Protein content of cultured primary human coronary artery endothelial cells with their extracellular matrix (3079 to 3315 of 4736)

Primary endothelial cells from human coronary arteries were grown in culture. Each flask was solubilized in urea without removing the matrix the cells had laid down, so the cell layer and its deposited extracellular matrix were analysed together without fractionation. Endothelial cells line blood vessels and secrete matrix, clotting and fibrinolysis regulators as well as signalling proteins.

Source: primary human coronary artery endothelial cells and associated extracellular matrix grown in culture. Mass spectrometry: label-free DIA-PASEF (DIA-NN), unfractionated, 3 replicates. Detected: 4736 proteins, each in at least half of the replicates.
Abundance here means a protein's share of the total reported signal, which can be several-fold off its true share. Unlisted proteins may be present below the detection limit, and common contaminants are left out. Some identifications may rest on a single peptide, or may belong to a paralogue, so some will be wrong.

SMAP2 (Stromal membrane-associated protein 2): 25 ppm; DPYSL4 (Dihydropyrimidinase-related protein 4): 25 ppm; KEAP1 (Kelch-like ECH-associated protein 1): 25 ppm; RDH13 (Retinol dehydrogenase 13): 25 ppm; CLUH (Clustered mitochondria protein homolog): 25 ppm; SPAST (Spastin): 25 ppm; SSH3 (Protein phosphatase Slingshot homolog 3): 25 ppm; TTC38 (Tetratricopeptide repeat protein 38): 25 ppm.
ANGPTL3 (Angiopoietin-related protein 3): 25 ppm; JAK1 (Tyrosine-protein kinase JAK1): 25 ppm; RIT1 (GTP-binding protein Rit1): 25 ppm; CSTF1 (Cleavage stimulation factor subunit 1): 25 ppm; ASAH1 (Acid ceramidase): 25 ppm; CTDP1 (RNA polymerase II subunit A C-terminal domain phosphatase): 25 ppm; PRKDC (DNA-dependent protein kinase catalytic subunit): 25 ppm; HSD17B8 ((3R)-3-hydroxyacyl-CoA dehydrogenase): 25 ppm.
NRP1 (Neuropilin-1): 25 ppm; CRYAB (Alpha-crystallin B chain): 25 ppm; GTPBP1 (GTP-binding protein 1): 25 ppm; CDC123 (Translation initiation factor eIF2 assembly protein): 25 ppm; NANP (N-acylneuraminate-9-phosphatase): 25 ppm; SIRT5 (NAD-dependent protein deacylase sirtuin-5, mitochondrial): 25 ppm; RBBP5 (Retinoblastoma-binding protein 5): 25 ppm; CPA1/CPB1 (Carboxypeptidase A1): 25 ppm.
FUT11 (GDP-fucose protein O-fucosyltransferase 4): 25 ppm; NDE1 (Nuclear distribution protein nudE homolog 1): 25 ppm; NDUFB3 (NADH dehydrogenase [ubiquinone] 1 beta subcomplex subunit 3): 25 ppm; AKAP9 (A-kinase anchor protein 9): 25 ppm; ELMO1 (Engulfment and cell motility protein 1): 25 ppm; RIN1 (Ras and Rab interactor 1): 25 ppm; DCAF13 (DDB1- and CUL4-associated factor 13): 25 ppm; TSN (Translin): 25 ppm.
EXOC5 (Exocyst complex component 5): 25 ppm; NFKBIE (NF-kappa-B inhibitor epsilon): 25 ppm; MEF2D (Myocyte-specific enhancer factor 2D): 25 ppm; WDR6 (tRNA (34-2'-O)-methyltransferase regulator WDR6): 25 ppm; EGLN1 (Egl nine homolog 1): 25 ppm; PALS1 (Protein PALS1): 25 ppm; POLD2 (DNA polymerase delta subunit 2): 25 ppm; GGPS1 (Geranylgeranyl pyrophosphate synthase): 25 ppm.
ACP2 (Lysosomal acid phosphatase): 25 ppm; RNF40 (E3 ubiquitin-protein ligase BRE1B): 25 ppm; CAMKK2 (Calcium/calmodulin-dependent protein kinase kinase 2): 25 ppm; PACSIN3 (Protein kinase C and casein kinase substrate in neurons protein 3): 25 ppm; BOLA1 (BolA-like protein 1): 24 ppm; NRDC (Nardilysin): 24 ppm; PPFIA1 (Liprin-alpha-1): 24 ppm; PHC2 (Polyhomeotic-like protein 2): 24 ppm.
MRPS5 (Small ribosomal subunit protein uS5m): 24 ppm; KYAT1 (Kynurenine--oxoglutarate transaminase 1): 24 ppm; CLEC14A (C-type lectin domain family 14 member A): 24 ppm; CNOT6L (CCR4-NOT transcription complex subunit 6-like): 24 ppm; PDCD11 (Protein RRP5 homolog): 24 ppm; OTUD4 (OTU domain-containing protein 4): 24 ppm; BST1 (ADP-ribosyl cyclase/cyclic ADP-ribose hydrolase 2): 24 ppm; NMT2 (Glycylpeptide N-tetradecanoyltransferase 2): 24 ppm.
CDKN2AIPNL (CDKN2AIP N-terminal-like protein): 24 ppm; TP53BP2 (Apoptosis-stimulating of p53 protein 2): 24 ppm; CCDC134 (Coiled-coil domain-containing protein 134): 24 ppm; NDRG4 (Protein NDRG4): 24 ppm; ARL8B (ADP-ribosylation factor-like protein 8B): 24 ppm; SHOC2 (Leucine-rich repeat protein SHOC-2): 24 ppm; RSL24D1 (Probable ribosome biogenesis protein RLP24): 24 ppm; SCRN3 (Secernin-3): 24 ppm.
ALDH4A1 (Delta-1-pyrroline-5-carboxylate dehydrogenase, mitochondrial): 24 ppm; GALM (Galactose mutarotase): 24 ppm; STXBP2 (Syntaxin-binding protein 2): 24 ppm; CDKN1A (Cyclin-dependent kinase inhibitor 1): 24 ppm; RRAGC (Ras-related GTP-binding protein C): 24 ppm; SETDB1 (Histone-lysine N-methyltransferase SETDB1): 24 ppm; SPC24 (Kinetochore protein Spc24): 24 ppm; C2orf49 (Ashwin): 24 ppm.
SMAD1 (Mothers against decapentaplegic homolog 1): 24 ppm; RABL3 (Rab-like protein 3): 24 ppm; TMED4 (Transmembrane emp24 domain-containing protein 4): 24 ppm; POLR2B (DNA-directed RNA polymerase II subunit RPB2): 24 ppm; MTREX (Exosome RNA helicase MTR4): 24 ppm; ARR3 (Arrestin-C): 24 ppm; RAB3GAP2 (Rab3 GTPase-activating protein non-catalytic subunit): 24 ppm; FUCA1 (Tissue alpha-L-fucosidase): 24 ppm.
NDUFC2 (NADH dehydrogenase [ubiquinone] 1 subunit C2): 24 ppm; HAT1 (Histone acetyltransferase type B catalytic subunit): 24 ppm; NEDD4 (E3 ubiquitin-protein ligase NEDD4): 24 ppm; MRI1 (Methylthioribose-1-phosphate isomerase): 24 ppm; RPRD2 (Regulation of nuclear pre-mRNA domain-containing protein 2): 24 ppm; FNTB (Protein farnesyltransferase subunit beta): 24 ppm; TFRC (Transferrin receptor protein 1): 24 ppm; TRIM5 (Tripartite motif-containing protein 5): 24 ppm.
MRPL22 (Large ribosomal subunit protein uL22m): 24 ppm; YME1L1 (ATP-dependent zinc metalloprotease YME1L1): 24 ppm; PLEK2 (Pleckstrin-2): 24 ppm; MTIF3 (Translation initiation factor IF-3, mitochondrial): 24 ppm; TOMM20 (Mitochondrial import receptor subunit TOM20 homolog): 24 ppm; SLC25A11 (Mitochondrial 2-oxoglutarate/malate carrier protein): 24 ppm; BCAS3 (BCAS3 microtubule associated cell migration factor): 24 ppm; CPQ (Carboxypeptidase Q): 24 ppm.
ITPR3 (Inositol 1,4,5-trisphosphate-gated calcium channel ITPR3): 24 ppm; RABGAP1 (Rab GTPase-activating protein 1): 24 ppm; CD58 (Lymphocyte function-associated antigen 3): 24 ppm; TOR1B (Torsin-1B): 24 ppm; INF2 (Inverted formin-2): 24 ppm; SELENOM (Selenoprotein M): 24 ppm; PPCDC (Phosphopantothenoylcysteine decarboxylase): 23 ppm; CASP10 (Caspase-10): 23 ppm.
MOB1B/MOB1A (MOB kinase activator 1B): 23 ppm; PPM1A (Protein phosphatase 1A): 23 ppm; BASP1 (Brain acid soluble protein 1): 23 ppm; ARF6 (ADP-ribosylation factor 6): 23 ppm; ARAP3 (Arf-GAP with Rho-GAP domain, ANK repeat and PH domain-containing protein 3): 23 ppm; DMAC2 (Distal membrane-arm assembly complex protein 2): 23 ppm; MECOM (Histone-lysine N-methyltransferase MECOM): 23 ppm; FLI1 (Friend leukemia integration 1 transcription factor): 23 ppm.
PRRC2B (Protein PRRC2B): 23 ppm; GEMIN8 (Gem-associated protein 8): 23 ppm; PTPRM (Receptor-type tyrosine-protein phosphatase mu): 23 ppm; RNF20 (E3 ubiquitin-protein ligase BRE1A): 23 ppm; BOD1L1 (Biorientation of chromosomes in cell division protein 1-like 1): 23 ppm; TLN2 (Talin-2): 23 ppm; PNKP (Bifunctional polynucleotide phosphatase/kinase): 23 ppm; HDHD5 (Haloacid dehalogenase-like hydrolase domain-containing 5): 23 ppm.
NRF1 (Nuclear respiratory factor 1): 23 ppm; WRAP53 (Telomerase Cajal body protein 1): 23 ppm; RAP2B (Ras-related protein Rap-2b): 23 ppm; INPPL1 (Phosphatidylinositol 3,4,5-trisphosphate 5-phosphatase 2): 23 ppm; TRIM33 (E3 ubiquitin-protein ligase TRIM33): 23 ppm; SCLY (Selenocysteine lyase): 23 ppm; TBL2 (Transducin beta-like protein 2): 23 ppm; ELP1 (Elongator complex protein 1): 23 ppm.
DNAJC19 (Mitochondrial import inner membrane translocase subunit TIM14): 23 ppm; GPS2 (G protein pathway suppressor 2): 23 ppm; WWC3 (Protein WWC3): 23 ppm; PPP3R1 (Calcineurin subunit B type 1): 23 ppm; HSF1 (Heat shock factor protein 1): 23 ppm; Mgu (Uroporphyrinogen-III synthase): 23 ppm; EMD (Emerin): 23 ppm; P4HTM (Transmembrane prolyl 4-hydroxylase): 23 ppm.
GCC2 (GRIP and coiled-coil domain-containing protein 2): 23 ppm; HDAC7 (Histone deacetylase 7): 23 ppm; CHMP1A (Charged multivesicular body protein 1a): 23 ppm; TRIM26 (Tripartite motif-containing protein 26): 23 ppm; POGLUT1 (Protein O-glucosyltransferase 1): 23 ppm; ADNP (Activity-dependent neuroprotector homeobox protein): 23 ppm; FOSL1 (Fos-related antigen 1): 23 ppm; GFM2 (Ribosome-releasing factor 2, mitochondrial): 23 ppm.
GPSM1 (G-protein-signaling modulator 1): 23 ppm; ANGPT2 (Angiopoietin-2): 23 ppm; STK39 (STE20/SPS1-related proline-alanine-rich protein kinase): 23 ppm; CPSF1 (Cleavage and polyadenylation specificity factor subunit 1): 23 ppm; DAXX (Death domain-associated protein 6): 23 ppm; NFKB2 (Nuclear factor NF-kappa-B p100 subunit): 23 ppm; DNAJC2 (DnaJ homolog subfamily C member 2): 23 ppm; AK5 (Adenylate kinase isoenzyme 5): 23 ppm.
POP1 (Ribonucleases P/MRP protein subunit POP1): 23 ppm; ABRAXAS2 (BRISC complex subunit Abraxas 2): 23 ppm; NCBP1 (Nuclear cap-binding protein subunit 1): 23 ppm; IMP3 (U3 small nucleolar ribonucleoprotein protein IMP3): 23 ppm; SMARCA2 (SWI/SNF-related matrix-associated actin-dependent regulator of chromatin subfamily A member 2): 23 ppm; SCARB2 (Lysosome membrane protein 2): 23 ppm; ATP1B1 (Sodium/potassium-transporting ATPase subunit beta-1): 23 ppm; CCDC97 (Coiled-coil domain-containing protein 97): 23 ppm.
THOC7 (THO complex subunit 7): 23 ppm; NADK2 (NAD kinase 2, mitochondrial): 23 ppm; SLX9 (Ribosome biogenesis protein SLX9 homolog): 23 ppm; SLC25A13 (Electrogenic aspartate/glutamate antiporter SLC25A13, mitochondrial): 23 ppm; SELENOO (Protein adenylyltransferase SelO, mitochondrial): 23 ppm; TPK1 (Thiamine pyrophosphokinase 1): 23 ppm; TMEM70 (Transmembrane protein 70, mitochondrial): 23 ppm; TAF9/TAF9B (Transcription initiation factor TFIID subunit 9): 23 ppm.
CASTOR2 (Cytosolic arginine sensor for mTORC1 subunit 2): 23 ppm; RUFY3 (Protein RUFY3): 23 ppm; CUL4B (Cullin-4B): 23 ppm; BCR (Breakpoint cluster region protein): 23 ppm; MYO1E (Unconventional myosin-Ie): 23 ppm; RPL18A (Large ribosomal subunit protein eL20): 22 ppm; ARL2BP (ADP-ribosylation factor-like protein 2-binding protein): 22 ppm; ATP6V0A1 (V-type proton ATPase 116 kDa subunit a 1): 22 ppm.
SIRT3 (NAD-dependent protein deacetylase sirtuin-3, mitochondrial): 22 ppm; HEMK2 (Methyltransferase HEMK2): 22 ppm; COG6 (Conserved oligomeric Golgi complex subunit 6): 22 ppm; FAM118B (Protein FAM118B): 22 ppm; ZMAT2 (Zinc finger matrin-type protein 2): 22 ppm; CALCOCO1 (Calcium-binding and coiled-coil domain-containing protein 1): 22 ppm; OSBPL3 (Oxysterol-binding protein-related protein 3): 22 ppm; C1QTNF5 (Complement C1q tumor necrosis factor-related protein 5): 22 ppm.
POP7 (Ribonuclease P protein subunit p20): 22 ppm; SLFN5 (Schlafen family member 5): 22 ppm; CDC42 (Cell division control protein 42 homolog): 22 ppm; BORCS6 (BLOC-1-related complex subunit 6): 22 ppm; CD99L2 (CD99 antigen-like protein 2): 22 ppm; MLLT1 (Protein ENL): 22 ppm; SCRIB (Protein scribble homolog): 22 ppm; NCOR1 (Nuclear receptor corepressor 1): 22 ppm.
DNAJC21 (DnaJ homolog subfamily C member 21): 22 ppm; CRAT (Carnitine O-acetyltransferase): 22 ppm; KTI12 (Protein KTI12 homolog): 22 ppm; MAN2B2 (Epididymis-specific alpha-mannosidase): 22 ppm; SCAF11 (Protein SCAF11): 22 ppm; USP9X (Ubiquitin carboxyl-terminal hydrolase 9X): 22 ppm; LIMS3/LIMS4 (LIM and senescent cell antigen-like-containing domain protein 3): 22 ppm; CCDC86 (Coiled-coil domain-containing protein 86): 22 ppm.
MMTAG2 (Multiple myeloma tumor-associated protein 2): 22 ppm; CUX1 (Homeobox protein cut-like 1): 22 ppm; PHRF1 (PHD and RING finger domain-containing protein 1): 22 ppm; TCAF2 (TRPM8 channel-associated factor 2): 22 ppm; CD109 (CD109 antigen): 22 ppm; PPP1R9B (Neurabin-2): 22 ppm; NCBP3 (Nuclear cap-binding protein subunit 3): 22 ppm; TIE1 (Tyrosine-protein kinase receptor Tie-1): 22 ppm.
PAXX (Protein PAXX): 22 ppm; VPS16 (Vacuolar protein sorting-associated protein 16 homolog): 22 ppm; TRAPPC2L (Trafficking protein particle complex subunit 2-like protein): 22 ppm; PPT2 (Lysosomal thioesterase PPT2): 22 ppm; CLK2 (Dual specificity protein kinase CLK2): 22 ppm; ATP6V1H (V-type proton ATPase subunit H): 22 ppm; RBMS3 (RNA-binding motif, single-stranded-interacting protein 3): 22 ppm; RRP1B (Ribosomal RNA processing protein 1 homolog B): 22 ppm.
MEA1 (Male-enhanced antigen 1): 22 ppm; CCDC85B (Coiled-coil domain-containing protein 85B): 22 ppm; TXN2 (Thioredoxin, mitochondrial): 22 ppm; ADAMTS4 (A disintegrin and metalloproteinase with thrombospondin motifs 4): 22 ppm; ERCC6 (Chimeric ERCC6-PGBD3 protein): 22 ppm; AK4 (Adenylate kinase 4, mitochondrial): 22 ppm; BORCS7 (BLOC-1-related complex subunit 7): 22 ppm; PDCD2L (Programmed cell death protein 2-like): 22 ppm.
SPC25 (Kinetochore protein Spc25): 22 ppm; RANBP10/RANBP9 (Ran-binding protein 10): 22 ppm; SNRPD3 (Small nuclear ribonucleoprotein Sm D3): 22 ppm; NGDN (Neuroguidin): 22 ppm; ZNG1F/ZNG1C/ZNG1E/… (Zinc-regulated GTPase metalloprotein activator 1F): 22 ppm; DNAAF10 (Dynein axonemal assembly factor 10): 22 ppm; MED10 (Mediator of RNA polymerase II transcription subunit 10): 21 ppm; ESM1 (Endothelial cell-specific molecule 1): 21 ppm.
NMI (N-myc-interactor): 21 ppm; FOXO1 (Forkhead box protein O1): 21 ppm; KLC4 (Kinesin light chain 4): 21 ppm; STX7 (Syntaxin-7): 21 ppm; UTP4 (U3 small nucleolar RNA-associated protein 4 homolog): 21 ppm.